## Proteins co-purifying with GFI1 from human THP-1 monocytic leukemia cells

GFI1 was immunoprecipitated with an anti-GFI1 antibody from the human acute monocytic leukemia line THP-1. The co-purifying proteins were compared with those from a matched non-specific IgG pull-down. GFI1 is a zinc-finger transcriptional repressor that controls blood cell development and is implicated in DNA repair. Proteins enriched over IgG are candidate partners, either direct or within shared complexes.

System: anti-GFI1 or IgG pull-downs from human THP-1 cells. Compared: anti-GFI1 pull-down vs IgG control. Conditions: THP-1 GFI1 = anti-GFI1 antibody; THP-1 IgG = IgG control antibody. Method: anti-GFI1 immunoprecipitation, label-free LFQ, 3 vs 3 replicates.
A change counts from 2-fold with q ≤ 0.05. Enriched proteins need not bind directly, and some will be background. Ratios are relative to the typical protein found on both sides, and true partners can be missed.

Of 319 proteins compared, 12 were enriched.

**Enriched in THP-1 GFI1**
GFI1 (Zinc finger protein Gfi-1): 18x, 3/3 agree; AP3M1 (AP-3 complex subunit mu-1): 2.5x, 3/3 agree; STAU2 (Double-stranded RNA-binding protein Staufen homolog 2): 2.4x, 3/3 agree; CSNK2A2 (Casein kinase II subunit alpha'): 2.1x, 3/3 agree.

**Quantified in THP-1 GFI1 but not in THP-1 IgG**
RPS15 (Small ribosomal subunit protein uS19): 3/3 replicates; MAGOH (Protein mago nashi homolog): 3/3 replicates; CMSS1 (Cms1 ribosomal small subunit homolog): 3/3 replicates; SNU13 (NHP2-like protein 1): 3/3 replicates; LARP1 (La-related protein 1): 3/3 replicates; ZNF768 (Zinc finger protein 768): 3/3 replicates; UBTF (Nucleolar transcription factor 1): 3/3 replicates; PARP2 (Poly [ADP-ribose] polymerase 2): 3/3 replicates.

GFI1 itself is strongly enriched (about 18-fold), which confirms the pull-down worked. Among the other enriched proteins is PARP2, a DNA-damage-responsive ADP-ribosyltransferase, which is notable given the proposed role of GFI1 in DNA repair. Several RNA-binding and ribosome-associated proteins (MAGOH, SNU13, LARP1, RPS15, CMSS1) are also enriched; such proteins often co-purify nonspecifically, so they should be treated with caution. The three replicates per antibody are repeat pull-downs from the same cell line, not independent individuals.